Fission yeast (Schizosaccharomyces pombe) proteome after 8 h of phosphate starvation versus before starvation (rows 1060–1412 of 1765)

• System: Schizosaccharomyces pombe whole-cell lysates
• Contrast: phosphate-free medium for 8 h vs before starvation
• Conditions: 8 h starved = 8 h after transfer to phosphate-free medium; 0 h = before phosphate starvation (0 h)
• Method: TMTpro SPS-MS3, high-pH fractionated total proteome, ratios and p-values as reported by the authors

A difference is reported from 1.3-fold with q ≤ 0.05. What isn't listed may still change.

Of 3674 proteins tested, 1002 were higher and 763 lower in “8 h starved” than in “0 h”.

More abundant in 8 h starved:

| symbol | accession | name | factor |
| --- | --- | --- | --- |
| hsp78 | O74402 | Heat shock protein 78, mitochondrial | 1.7x |
| gyp1 | O59737 | GTPase-activating protein gyp1 | 1.7x |
| ach1 | Q9UUJ9 | Acetyl-CoA hydrolase | 1.7x |
| vps1 | Q9URZ5 | Vacuolar protein sorting-associated protein 1 | 1.7x |
| SPAC25B8.09 | Q9UTA9 | Uncharacterized methyltransferase C25B8.09 | 1.7x |
| fmp32 | O14042 | Protein fmp32, mitochondrial | 1.7x |
| npc2 | Q9C0X9 | Phosphatidylglycerol/phosphatidylinositol transfer protein | 1.7x |
| SPAC824.04 | Q9UT39 | Uncharacterized WD repeat-containing protein C824.04 | 1.7x |
| SPBC18E5.07 | O94497 | Uncharacterized serine-rich protein C18E5.07 | 1.7x |
| bet1 | O13932 | Protein transport protein bet1 | 1.7x |
| SPBC428.12c | O94359 | Uncharacterized RNA-binding protein C428.12c | 1.7x |
| shy1 | Q9Y810 | Cytochrome oxidase assembly protein shy1 | 1.7x |
| mug56 | O13992 | Forespore membrane adapter protein MUG56 | 1.7x |
| pdc1 | O13892 | Enhancer of mRNA-decapping protein 4-like protein pdc1 | 1.7x |
| SPAC25B8.10 | Q9UTA8 | Uncharacterized methyltransferase-like C25B8.10 | 1.6x |
| vid27 | Q1MTR3 | Vacuolar import and degradation protein 27 | 1.6x |
| mtq2 | Q9UT94 | eRF1 methyltransferase catalytic subunit mtq2 | 1.6x |
| qcr8 | P50523 | Cytochrome b-c1 complex subunit 8 | 1.6x |
| SPAC4A8.02c | O14155 | UPF0047 protein C4A8.02c | 1.6x |
| otu1 | O13974 | Putative ubiquitin thioesterase otu1 | 1.6x |
| SPAC1805.16c | Q9UTG1 | Putative purine nucleoside phosphorylase | 1.6x |
| act2 | P32390 | Actin-related protein 3 | 1.6x |
| SPAC15E1.05c | Q9UTI6 | Probable ethanolamine-phosphate cytidylyltransferase | 1.6x |
| cit1 | Q10306 | Probable citrate synthase, mitochondrial | 1.6x |
| SPBC36.02c | O59699 | Uncharacterized transporter C36.02c | 1.6x |
| gid8 | Q10446 | GID complex subunit 8 | 1.6x |
| tea2 | Q1MTQ1 | Kinesin-like protein tea2 | 1.6x |
| sec17 | Q9P4X4 | Probable vesicular-fusion protein sec17 homolog | 1.6x |
| rhp16 | P79051 | ATP-dependent helicase rhp16 | 1.6x |
| SPBC1271.05c | O94338 | AN1-type zinc finger protein C1271.05c | 1.6x |
| SPAC1F12.04c | Q10346 | Uncharacterized protein C1F12.04c | 1.6x |
| SPBC409.19c | Q9UUA5 | Metaxin-like protein C409.19c | 1.6x |
| qcr6 | O42932 | Cytochrome b-c1 complex subunit 6 | 1.6x |
| SPBC30B4.02c | O74363 | G-patch and R3H domain-containing protein C30B4.02c | 1.6x |
| vps17 | Q9URW7 | Vacuolar protein sorting-associated protein 17 | 1.6x |
| SPBC83.09c | O94693 | LIN1-like protein | 1.6x |
| SPBC29B5.04c | Q9HGP1 | Uncharacterized protein C29B5.04c | 1.6x |
| SPBP35G2.02 | Q9P7A1 | PITH domain-containing protein P35G2.02 | 1.6x |
| SPCC576.02 | O74886 | Uncharacterized protein C576.02 | 1.6x |
| amk2 | P78789 | 5'-AMP-activated protein kinase subunit beta | 1.6x |
| are2 | Q9UU82 | Probable sterol O-acyltransferase 2 | 1.6x |
| egt2 | O94431 | Hercynylcysteine sulfoxide lyase | 1.6x |
| snx4 | O14243 | Sorting nexin-4 | 1.6x |
| ksg1 | Q12701 | Serine/threonine-protein kinase ksg1 | 1.6x |
| arp2 | Q9UUJ1 | Actin-related protein 2 | 1.6x |
| atp17 | O94377 | ATP synthase subunit f, mitochondrial | 1.6x |
| SPAC4G9.12 | Q10242 | Probable gluconokinase | 1.6x |
| rim20 | Q09807 | pH-response regulator protein palA/rim20 | 1.6x |
| atp2 | P22068 | ATP synthase subunit beta, mitochondrial | 1.6x |
| SPBC21C3.03 | Q9P7M0 | ABC1 family protein C21C3.03, mitochondrial | 1.6x |
| snx41 | O60107 | Sorting nexin-41 | 1.6x |
| ypt71 | Q9HDY0 | Ypt/Rab-type GTPase ypt71 | 1.6x |
| ucp8 | O94685 | UBA domain-containing protein 8 | 1.6x |
| cox6 | Q9UTF6 | Cytochrome c oxidase subunit 6, mitochondrial | 1.6x |
| vps45 | Q09805 | Vacuolar protein sorting-associated protein 45 | 1.6x |
| SPAC17G8.12 | Q10324 | Uncharacterized protein C17G8.12 | 1.6x |
| ppk21 | Q9Y7J6 | Serine/threonine-protein kinase ppk21 | 1.6x |
| cip1 | O42923 | RNA-binding post-transcriptional regulator cip1 | 1.6x |
| SPCC320.03 | O59780 | Uncharacterized transcriptional regulatory protein C320.03 | 1.6x |
| cul1 | O13790 | Cullin-1 | 1.6x |
| SPBC115.02c | O42895 | Uncharacterized protein C115.02c | 1.6x |
| qcr1 | Q9P7X1 | Probable mitochondrial-processing peptidase subunit beta | 1.6x |
| SPCC663.09c | Q7Z9I2 | Uncharacterized oxidoreductase C663.09c | 1.6x |
| toc1 | Q9HDW0 | Target of rapamycin complex 1 subunit toc1 | 1.6x |
| atp18 | O13931 | ATP synthase subunit J, mitochondrial | 1.6x |
| SPAC5D6.04 | O14197 | Uncharacterized transporter C5D6.04 | 1.6x |
| SPAC732.02c | Q9URZ7 | Probable fructose-2,6-bisphosphatase C732.02c | 1.6x |
| qcr7 | O74533 | Cytochrome b-c1 complex subunit 7 | 1.6x |
| pps1 | O94584 | CDP-diacylglycerol--serine O-phosphatidyltransferase | 1.6x |
| isa2 | O43045 | Iron-sulfur assembly protein 2 | 1.6x |
| azr1 | Q09189 | 5-azacytidine resistance protein azr1 | 1.6x |
| dcp2 | O13828 | mRNA decapping complex subunit 2 | 1.6x |
| lsb6 | Q9UT42 | Phosphatidylinositol 4-kinase lsb6 | 1.6x |
| SPAC664.13 | Q9US01 | Uncharacterized protein C664.13 | 1.6x |
| rip1 | Q09154 | Cytochrome b-c1 complex subunit Rieske, mitochondrial | 1.6x |
| spn1 | O36023 | Septin homolog spn1 | 1.6x |
| pgs1 | Q9HDW1 | CDP-diacylglycerol--glycerol-3-phosphate 3-phosphatidyltransferase | 1.6x |
| cox5 | O74988 | Cytochrome c oxidase polypeptide 5, mitochondrial | 1.6x |
| sry1 | O59791 | Serine racemase | 1.6x |
| fmo1 | Q9HFE4 | Thiol-specific monooxygenase | 1.6x |
| hem13 | Q9UTE2 | Probable oxygen-dependent coproporphyrinogen-III oxidase | 1.6x |
| pof10 | Q9P7W4 | F-box/WD repeat-containing protein pof10 | 1.6x |
| vma4 | O13687 | V-type proton ATPase subunit E | 1.6x |
| tvp23 | Q9Y7K7 | Golgi apparatus membrane protein tvp23 | 1.6x |
| SPAC13G7.11 | Q10275 | Uncharacterized protein C13G7.11 | 1.6x |
| SPCC4B3.03c | Q9USJ3 | Uncharacterized protein C4B3.03c | 1.6x |
| rad2 | P39750 | Flap endonuclease 1 | 1.6x |
| SPBC2D10.04 | O74798 | Putative arrestin-related trafficking adapter C2D10.04 | 1.6x |
| ins1 | Q9Y7R5 | INSIG family protein | 1.6x |
| SPBC1604.03c | O94369 | Uncharacterized protein C1604.03c | 1.6x |
| pgi1 | P78917 | Glucose-6-phosphate isomerase | 1.6x |
| adh1 | P00332 | Alcohol dehydrogenase | 1.6x |
| rav1 | Q9Y817 | Regulator of V-ATPase in vacuolar membrane protein 1 | 1.6x |
| obp1 | O94512 | Oxysterol-binding protein-like protein 1 | 1.6x |
| SPAC1F3.03 | Q10408 | Uncharacterized protein C1F3.03 | 1.6x |
| SPBC1773.17c | O94574 | Putative 2-hydroxyacid dehydrogenase C1773.17c | 1.6x |
| SPBC17G9.06c | Q9UUE3 | Putative lysine N-acyltransferase C17G9.06c | 1.6x |
| coa3 | G2TRJ9 | Cytochrome c oxidase assembly factor 3, mitochondrial | 1.6x |
| cyr1 | P14605 | Adenylate cyclase | 1.6x |
| gid1 | O94712 | GID complex subunit 1 | 1.6x |
| nbs1 | O43070 | DNA repair and telomere maintenance protein nbs1 | 1.6x |
| ump1 | O74416 | Probable proteasome maturation factor ump1 | 1.6x |
| SPAC57A7.07c | P87138 | Uncharacterized protein C57A7.07c | 1.6x |
| SPBC4.06 | Q9USS6 | Probable acid phosphatase SPBC4.06 | 1.6x |
| gyp3 | P87234 | GTPase-activating protein gyp3 | 1.6x |
| cyk3 | O14302 | cytokinesis protein 3 | 1.6x |
| SPAC3A11.11c | O14125 | Uncharacterized oxidoreductase C3A11.11c | 1.5x |
| SPAC17H9.06c | O13803 | Uncharacterized protein C17H9.06c | 1.5x |
| SPAC25B8.12c | Q9UTA6 | Uncharacterized hydrolase C25B8.12c | 1.5x |
| btb1 | O74881 | BTB/POZ domain-containing protein 1 | 1.5x |
| SPBC106.03 | Q9URV8 | UPF0744 protein C106.03 | 1.5x |
| SPAC688.07c | Q9P6L9 | Uncharacterized protein C688.07c | 1.5x |
| SPAC12G12.12 | Q09875 | Uncharacterized protein C12G12.12 | 1.5x |
| ppm1 | O94257 | Leucine carboxyl methyltransferase 1 | 1.5x |
| nca2 | O74963 | Nuclear control of ATPase protein 2 | 1.5x |
| scd1 | P40995 | Rho guanine nucleotide exchange factor scd1 | 1.5x |
| vps10 | O42930 | Vacuolar protein sorting/targeting protein 10 | 1.5x |
| SPBC800.12c | Q9HGL0 | Uncharacterized ubiquitin-like protein C800.12c | 1.5x |
| sec8 | O74562 | Exocyst complex component sec8 | 1.5x |
| les1 | O94559 | Nuclear bridge Ish domain protein les1 | 1.5x |
| arc2 | O14241 | Actin-related protein 2/3 complex subunit 2 | 1.5x |
| vps16 | Q9UT38 | Probable vacuolar protein sorting-associated protein 16 homolog | 1.5x |
| SPBP4H10.19c | Q9P7D0 | Uncharacterized protein P4H10.19c | 1.5x |
| siw14 | Q9UUF3 | Inositol diphosphatase siw14 | 1.5x |
| SPAC1B1.02c | O13863 | Uncharacterized kinase C1B1.02c | 1.5x |
| SPCC23B6.01c | Q9UUA1 | Oxysterol-binding protein homolog C23B6.01c | 1.5x |
| SPBC3H7.13 | O74388 | Uncharacterized protein C3H7.13 | 1.5x |
| dpp1 | Q9UUA6 | Probable diacylglycerol pyrophosphate phosphatase 1 | 1.5x |
| ncs1 | Q09711 | Calcium-binding protein NCS-1 | 1.5x |
| srb9 | Q9HE02 | Mediator of RNA polymerase II transcription subunit 13 | 1.5x |
| fat1 | O13735 | Actin-interacting protein 3 homolog | 1.5x |
| rga8 | Q09697 | Rho-GTPase-activating protein 8 | 1.5x |
| msh6 | O74502 | DNA mismatch repair protein msh6 | 1.5x |
| wss2 | O94580 | DNA-dependent metalloprotease WSS1 homolog 2 | 1.5x |
| SPBC1778.05c | Q9Y7J2 | Uncharacterized protein C1778.05c | 1.5x |
| taf1 | O14261 | Taz1-interacting factor 1 | 1.5x |
| cmp7 | O94730 | Charged multivesicular body protein 7 | 1.5x |
| uap1 | O94617 | Probable UDP-N-acetylglucosamine pyrophosphorylase | 1.5x |
| rcf2 | Q9P3B2 | Respiratory supercomplex factor 2 homolog C1565.01 | 1.5x |
| SPAC144.17c | Q9UTK9 | Putative 6-phosphofructo-2-kinase/fructose-2,6-bisphosphatase C144.17c | 1.5x |
| lsb5 | P87308 | Protein lsb5 | 1.5x |
| pep7 | O13786 | Vacuolar segregation protein pep7 | 1.5x |
| emi5 | Q10440 | Succinate dehydrogenase assembly factor 2, mitochondrial | 1.5x |
| pgk1 | O60101 | Phosphoglycerate kinase | 1.5x |
| SPBP23A10.11c | Q9P7X4 | Probable circularly permuted 1,3-beta-glucanase P23A10.11c YJL171C | 1.5x |
| SPBC21B10.02 | Q9USW0 | Uncharacterized protein C21B10.02 | 1.5x |
| SPBC21C3.10c | Q9P7L3 | 2,5-diamino-6-ribosylamino-4(3H)-pyrimidinone 5'-phosphate reductase | 1.5x |
| mdb1 | O14079 | DNA damage response protein Mdb1 | 1.5x |
| SPBC1709.03 | O74728 | Uncharacterized endoplasmic reticulum membrane protein C1709.03 | 1.5x |
| nta1 | O60178 | Protein N-terminal amidase | 1.5x |
| SPBP23A10.17 | G2TRQ4 | Uncharacterized protein P23A10.17 | 1.5x |
| cwf20 | Q9USK4 | Pre-mRNA-splicing factor cwf20 | 1.5x |
| mmb1 | O74779 | Microtubule-associated protein mmb1 | 1.5x |
| Ess1 | O74797 | UPF0587 protein C2D10.03c | 1.5x |
| SPAC4A8.10 | O14162 | Putative lipase C4A8.10 | 1.5x |
| mug157 | Q10449 | Meiotically up-regulated gene 157 protein | 1.5x |
| osh3 | O13944 | Oxysterol-binding protein homolog C23H4.01c | 1.5x |
| sds22 | P22194 | Protein phosphatase 1 regulatory subunit SDS22 | 1.5x |
| dpm1 | O14466 | Dolichol-phosphate mannosyltransferase | 1.5x |
| smn1 | Q09808 | SMN complex subunit smn1 | 1.5x |
| SPAC607.06c | Q9US12 | Putative zinc metalloproteinase C607.06c | 1.5x |
| SPBC14C8.09c | O60090 | IMPACT family member C14C8.09c | 1.5x |
| SPBC4.02c | Q9USS8 | Uncharacterized protein C4.02c | 1.5x |
| hac1 | Q9Y7M1 | 2-hydroxyacyl-CoA lyase | 1.5x |
| ecm14 | O74818 | Inactive metallocarboxypeptidase ecm14 | 1.5x |
| gpi12 | Q9HDW9 | Probable N-acetylglucosaminyl-phosphatidylinositol de-N-acetylase | 1.5x |
| rhb1 | O94363 | GTP-binding protein rhb1 | 1.5x |
| pam17 | O94539 | Presequence translocated-associated motor subunit pam17, mitochondrial | 1.5x |
| ufd1 | O42915 | Ubiquitin fusion degradation protein 1 | 1.5x |
| SPAC13C5.01c | Q09682 | Probable proteasome subunit alpha type-3 | 1.5x |
| acp2 | Q9HGP5 | F-actin-capping protein subunit beta | 1.5x |
| sif1 | O74843 | Sad1-interacting factor 1 | 1.5x |
| SPCC1739.04c | O74466 | Uncharacterized protein C1739.04c | 1.5x |
| SPCC70.03c | O74524 | Probable proline dehydrogenase, mitochondrial | 1.5x |
| pmi40 | O43014 | Mannose-6-phosphate isomerase | 1.5x |
| dma1 | Q10322 | Probable E3 ubiquitin-protein ligase dma1 | 1.5x |

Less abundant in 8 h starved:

| gene name | protein id | name | factor |
| --- | --- | --- | --- |
| cox1101 | Q9UTM2 | Rsm22-cox11 tandem protein 1, mitochondrial | 1.5x |
| utp13 | Q9USN3 | Probable U3 small nucleolar RNA-associated protein 13 | 1.5x |
| ubc7 | O00102 | Ubiquitin-conjugating enzyme E2-18 kDa | 1.5x |
| yih1 | O13997 | Protein IMPACT homolog | 1.5x |
| pvg1 | Q9UT27 | Pyruvyl transferase 1 | 1.5x |
| tim44 | O60084 | Mitochondrial import inner membrane translocase subunit tim44 | 1.5x |
| SPCC1450.10c | Q9Y7N7 | Cytosolic Fe-S cluster assembly factor NAR1 homolog | 1.5x |
| nrs1 | O94567 | Probable asparagine--tRNA ligase, cytoplasmic | 1.5x |
| pol3 | P30316 | DNA polymerase delta catalytic subunit | 1.5x |
| SPCC613.07 | O74906 | Putative box C/D snoRNA protein SPCC613.07 | 1.5x |
| SPAC2E1P5.01c | Q9P7C3 | Endoplasmic reticulum mannosyl-oligosaccharide 1,2-alpha-mannosidase | 1.5x |
| mcm3 | P30666 | DNA replication licensing factor mcm3 | 1.5x |
| dad1 | P87297 | DASH complex subunit dad1 | 1.5x |
| SPCC1672.07 | O14053 | U3 small nucleolar RNA-associated protein 21 homolog | 1.5x |
| SPAC29A4.15 | O14018 | Serine--tRNA ligase, cytoplasmic | 1.5x |
| tif223 | P56288 | Translation initiation factor eIF2B subunit gamma | 1.5x |
| upf3 | Q10267 | Nonsense-mediated mRNA decay protein 3 | 1.5x |
| ddb1 | O13807 | DNA damage-binding protein 1 | 1.5x |
| tef102 | P0CT54 | Elongation factor 1-alpha-B | 1.5x |
| crb3 | Q10272 | Pre-rRNA-processing protein crb3/ipi3 | 1.5x |
| bgs3 | Q9P377 | 1,3-beta-glucan synthase component bgs3 | 1.5x |
| set9 | Q9USK2 | Histone-lysine N-methyltransferase set9 | 1.5x |
| dpb3 | C6Y4D0 | DNA polymerase epsilon subunit C | 1.5x |
| tim17 | P87130 | Mitochondrial import inner membrane translocase subunit tim17 | 1.5x |
| ctnnbl1 | Q9UUK1 | Beta-catenin-like protein 1 homolog | 1.5x |
| SPBC3E7.07c | O59727 | Protein PBDC1 homolog | 1.5x |
| asn1 | P78753 | Probable asparagine synthetase [glutamine-hydrolyzing] | 1.5x |
| bms1 | O94653 | Ribosome biogenesis protein bms1 | 1.5x |
| tom5 | G2TRP7 | Mitochondrial import receptor subunit tom5 | 1.5x |
| wis2 | Q11004 | 40 kDa peptidyl-prolyl cis-trans isomerase | 1.5x |
| SPAC1687.19c | O94460 | Queuine tRNA-ribosyltransferase catalytic subunit | 1.5x |
| trm8 | Q96WV1 | tRNA (guanine-N(7)-)-methyltransferase | 1.5x |
| mas5 | O74752 | Mitochondrial protein import protein mas5 | 1.5x |
| SPCC4B3.18 | Q9USK7 | Uncharacterized protein C4B3.18 | 1.5x |
| rtt109 | Q9Y7Y5 | Histone acetyltransferase rtt109 | 1.5x |
| plb3 | O13857 | Probable lysophospholipase 3 | 1.5x |
| ilv1 | P36620 | Acetolactate synthase, mitochondrial | 1.5x |
| sre1 | Q9UUD1 | Sterol regulatory element-binding protein 1 | 1.5x |
| SPAC23C4.09c | O13929 | Uncharacterized protein C23C4.09c | 1.5x |
| rex2 | O94626 | Probable oligoribonuclease | 1.5x |
| ubx3 | Q9UT81 | UBX domain-containing protein 3 | 1.5x |
| seb1 | Q9UTE3 | Rpb7-binding protein seb1 | 1.5x |
| ynd1 | Q9USP2 | Golgi apyrase | 1.5x |
| gua1 | O14344 | Inosine-5'-monophosphate dehydrogenase | 1.5x |
| pol5 | O60094 | rDNA transcriptional regulator pol5 | 1.5x |
| tra2 | Q10064 | NuA4 acetyltransferase complex subunit Tra2 | 1.5x |
| pso2 | Q10264 | DNA cross-link repair protein pso2/snm1 | 1.5x |
| tif225 | P56287 | Translation initiation factor eIF2B subunit epsilon | 1.5x |
| SPBC15C4.05 | O60114 | Uncharacterized helicase C15C4.05 | 1.5x |
| thr1 | O43056 | Homoserine kinase | 1.5x |
| ard1 | Q9UTI3 | N-terminal acetyltransferase A complex catalytic subunit ard1 | 1.5x |
| tif11 | P55877 | Eukaryotic translation initiation factor 1A | 1.5x |
| mis4 | Q09725 | Sister chromatid cohesion protein mis4 | 1.5x |
| swd1 | O42858 | Set1 complex component swd1 | 1.5x |
| SPAC139.03 | Q9UTN0 | Uncharacterized transcriptional regulatory protein C139.03 | 1.5x |
| sup45 | P79063 | Eukaryotic peptide chain release factor subunit 1 | 1.5x |
| SPAC29E6.06c | Q09860 | Probable cysteine--tRNA ligase | 1.5x |
| SPAC4C5.01 | O14165 | Uncharacterized protein C4C5.01 | 1.5x |
| ark1 | O59790 | Aurora kinase | 1.5x |
| ggt1 | Q9US04 | Glutathione hydrolase proenzyme 1 | 1.5x |
| trp1 | Q92370 | Multifunctional tryptophan biosynthesis protein | 1.4x |
| pam18 | Q9UT37 | Mitochondrial import inner membrane translocase subunit tim14 | 1.4x |
| nrd1 | Q09702 | Negative regulator of differentiation 1 | 1.4x |
| hom6 | O94671 | Homoserine dehydrogenase | 1.4x |
| rpc82 | Q9C106 | DNA-directed RNA polymerase III subunit rpc3 | 1.4x |
| sal3 | O74476 | Importin subunit beta-3 | 1.4x |
| SPAC458.02c | Q9P3W6 | Uncharacterized protein C458.02c | 1.4x |
| pop1 | Q9UTA4 | Ribonucleases P/MRP protein subunit pop1 | 1.4x |
| snu13 | O74690 | 13 kDa ribonucleoprotein-associated protein | 1.4x |
| las1 | O42936 | Pre-rRNA-processing protein las1 | 1.4x |
| rok1 | Q09775 | ATP-dependent RNA helicase rok1 | 1.4x |
| SPAC3C7.04 | O14130 | Uncharacterized transcriptional regulatory protein C3C7.04 | 1.4x |
| SPBC1703.07 | Q9P7W3 | Probable ATP-citrate synthase subunit 1 | 1.4x |
| nat1 | O74985 | N-terminal acetyltransferase A complex subunit nat1 | 1.4x |
| dps1 | O74407 | Aspartate--tRNA ligase, cytoplasmic | 1.4x |
| shf1 | Q9UUI2 | Small histone ubiquitination factor 1 | 1.4x |
| SPAC222.08c | Q9UTE4 | Uncharacterized glutaminase C222.08c | 1.4x |
| hst2 | Q9USN7 | NAD-dependent protein deacetylase hst2 | 1.4x |
| mac1 | Q10268 | Membrane-anchored protein 1 | 1.4x |
| mex67 | Q9Y8G3 | mRNA export factor mex67 | 1.4x |
| SPAC11D3.04c | Q10083 | Uncharacterized protein C11D3.04c | 1.4x |
| sdo1 | O14179 | Ribosome maturation protein sdo1 | 1.4x |
| cct4 | P50999 | T-complex protein 1 subunit delta | 1.4x |
| rnc1 | O74919 | RNA-binding protein rnc1 | 1.4x |
| trp3 | O94582 | Probable anthranilate synthase component 1 | 1.4x |
| SPAC30C2.04 | Q9P6K7 | tRNA-aminoacylation cofactor arc1 | 1.4x |
| rpc1 | O94666 | DNA-directed RNA polymerase III subunit rpc1 | 1.4x |
| rot1 | O14103 | Protein rot1 | 1.4x |
| cct2 | Q10147 | Probable T-complex protein 1 subunit beta | 1.4x |
| css1 | O74369 | Inositol phosphosphingolipids phospholipase C | 1.4x |
| rrn7 | Q9UST5 | RNA polymerase I-specific transcription initiation factor rrn7 | 1.4x |
| dbp8 | Q9HGM5 | ATP-dependent RNA helicase dbp8 | 1.4x |
| SPCC14G10.02 | O74415 | Uncharacterized protein C14G10.02 | 1.4x |
| prp43 | O42945 | Probable pre-mRNA-splicing factor ATP-dependent RNA helicase prp43 | 1.4x |
| rex3 | Q9P7H2 | RNA exonuclease 3 | 1.4x |
| SPBC29A3.09c | O59672 | Uncharacterized ABC transporter ATP-binding protein C29A3.09c | 1.4x |
| SPBC19C7.01 | Q9USW8 | Uncharacterized protein C19C7.01 | 1.4x |
| dcn1 | Q8WZK4 | Defective in cullin neddylation protein 1 | 1.4x |
| prp5 | O13615 | Pre-mRNA-splicing factor prp5 | 1.4x |
| SPBC3H7.07c | O74382 | Probable phosphoserine phosphatase | 1.4x |
| SPBC14C8.04 | O60086 | Probable acetolactate synthase small subunit | 1.4x |
| ymc1 | Q10248 | Glutamate/glycine mitochondrial carrier ymc1 | 1.4x |
| lys2 | Q9UT74 | Homoaconitase, mitochondrial | 1.4x |
| hrp3 | O14139 | Chromodomain helicase hrp3 | 1.4x |
| irs1 | O13651 | Isoleucine--tRNA ligase, cytoplasmic | 1.4x |
| csl4 | O59821 | Exosome complex component csl4 | 1.4x |
| SPAC227.05 | Q9UTD4 | Probable prefoldin subunit 4 | 1.4x |
| SPBC16E9.10c | O14325 | Uncharacterized AAA domain-containing protein C16E9.10c | 1.4x |
| urk1 | O74427 | Uridine kinase | 1.4x |
| rpp202 | P17478 | Large ribosomal subunit protein P2B | 1.4x |
| SPAC631.02 | Q9HGP4 | Bromodomain-containing protein C631.02 | 1.4x |
| SPAC17H9.07 | O13804 | Uncharacterized protein C17H9.07 | 1.4x |
| skb15 | O74453 | Shk1 kinase-binding protein 15 | 1.4x |
| mra1 | Q10107 | Ribosomal RNA small subunit methyltransferase mra1 | 1.4x |
| rcl1 | Q09870 | rRNA processing protein rcl1 | 1.4x |
| nth1 | Q09907 | Endonuclease III homolog | 1.4x |
| trm4a | Q9HGQ2 | Multisite-specific tRNA:(cytosine-C(5))-methyltransferase trm4a | 1.4x |
| gus1 | O13775 | Probable glutamate--tRNA ligase, cytoplasmic | 1.4x |
| rpc6 | O94553 | Probable DNA-directed RNA polymerase III subunit rpc6 | 1.4x |
| trm9 | Q10224 | tRNA (carboxymethyluridine(34)-5-O)-methyltransferase | 1.4x |
| pho88 | O42940 | SRP-independent targeting protein 3 homolog | 1.4x |
| elp3 | O14023 | Elongator complex protein 3 | 1.4x |
| rad26 | P36632 | DNA repair protein rad26 | 1.4x |
| ctu2 | Q9UUC7 | Cytoplasmic tRNA 2-thiolation protein 2 | 1.4x |
| met17 | O13326 | Homocysteine synthase | 1.4x |
| gcn1 | Q10105 | eIF-2-alpha kinase activator gcn1 | 1.4x |
| cct3 | O74341 | T-complex protein 1 subunit gamma | 1.4x |
| SPAC3H1.10 | Q10075 | Glutathione gamma-glutamylcysteinyltransferase | 1.4x |
| gpd2 | Q09845 | Glycerol-3-phosphate dehydrogenase [NAD(+)] 2 | 1.4x |
| dbl4 | Q9P3U4 | E3 ubiquitin-protein ligase dbl4 | 1.4x |
| aco2 | Q9P7D4 | Aconitase-ribosomal protein bL21m fusion protein | 1.4x |
| tls1 | Q10148 | Splicing factor tls1 | 1.4x |
| rpc2 | Q10233 | DNA-directed RNA polymerase III subunit RPC2 | 1.4x |
| SPAC694.02 | Q9P7T8 | Uncharacterized helicase C694.02 | 1.4x |
| tim10 | Q9UTE9 | Mitochondrial import inner membrane translocase subunit tim10 | 1.4x |
| SPCC645.12c | Q9Y7V1 | Uncharacterized protein C645.12c | 1.4x |
| fsf1 | O13793 | Sideroflexin fsf1 | 1.4x |
| nip1 | O14164 | Eukaryotic translation initiation factor 3 subunit C | 1.4x |
| mge1 | O43047 | GrpE protein homolog, mitochondrial | 1.4x |
| tif412 | Q10055 | ATP-dependent RNA helicase fal1 | 1.4x |
| abh1 | O60066 | tRNA demethylase abh1 | 1.4x |
| isu1 | Q9UTC6 | Iron sulfur cluster assembly protein 1, mitochondrial | 1.4x |
| leu3 | O59736 | 2-isopropylmalate synthase | 1.4x |
| ppt1 | O43049 | Serine/threonine-protein phosphatase T | 1.4x |
| cct5 | Q9UTM4 | T-complex protein 1 subunit epsilon | 1.4x |
| utp5 | Q9HE11 | U3 small nucleolar RNA-associated protein 5 | 1.4x |
| SPCC1223.01 | Q76PD2 | E3 ubiquitin-protein ligase hel2 | 1.4x |
| ada2 | Q9P7J7 | SAGA complex subunit Ada2 | 1.4x |
| SPAC24H6.13 | Q09766 | Uncharacterized membrane protein C24H6.13 | 1.4x |
| sus1 | Q7LL15 | SAGA complex subunit Sus1 | 1.4x |
| nop2 | O94268 | 25S rRNA (cytosine-C(5))-methyltransferase nop2 | 1.4x |
| btb2 | O74778 | BTB/POZ domain-containing protein 2 | 1.4x |
| prr1 | O14283 | Transcription factor prr1 | 1.4x |
| krp1 | Q09175 | Dibasic-processing endoprotease | 1.4x |
| tef5 | O74173 | Elongation factor 1-beta | 1.4x |
| trl1 | Q10313 | tRNA ligase 1 | 1.4x |
| SPCC1739.07 | O74469 | Exosome complex protein C1739.07 | 1.4x |
| mtf2 | O14204 | Mitochondrial translation factor 2 | 1.4x |
| ths1 | P87144 | Threonine--tRNA ligase, cytoplasmic | 1.4x |
| ash2 | O60070 | Set1 complex component ash2 | 1.4x |
| SPAC4D7.04c | O14171 | Dehydrodolichyl diphosphate synthase complex subunit SPAC4D7.04c | 1.4x |
| SPAC637.09 | O94443 | Uncharacterized exonuclease C637.09 | 1.4x |
| shg1 | Q10321 | Set1 complex component shg1 | 1.4x |
| ppr8 | O94615 | Pentatricopeptide repeat-containing protein 8, mitochondrial | 1.4x |
| pib2 | Q9Y7M3 | Glutamine sensor pib2 | 1.4x |
| ups1 | P87214 | Uroporphyrinogen-III synthase | 1.4x |
| ctf18 | Q9USQ1 | Chromosome transmission fidelity protein 18 | 1.4x |
| arg1 | O74548 | Probable acetylornithine aminotransferase, mitochondrial | 1.4x |
| tol1 | O94505 | 3'(2'),5'-bisphosphate nucleotidase | 1.4x |
| cct8 | P78921 | Probable T-complex protein 1 subunit theta | 1.4x |
| lys1 | P40976 | L-2-aminoadipate reductase | 1.3x |
| mpd2 | O36025 | GYF domain-containing protein mpd2 | 1.3x |
| sec65 | O94407 | Signal recognition particle sec65 subunit | 1.3x |
| set5 | O74467 | Histone-lysine N-methyltransferase set5 | 1.3x |
| his1 | P40373 | ATP phosphoribosyltransferase | 1.3x |
| dis3 | P37202 | Exosome complex exonuclease dis3 | 1.3x |
| utp15 | O94365 | U3 small nucleolar RNA-associated protein 15 | 1.3x |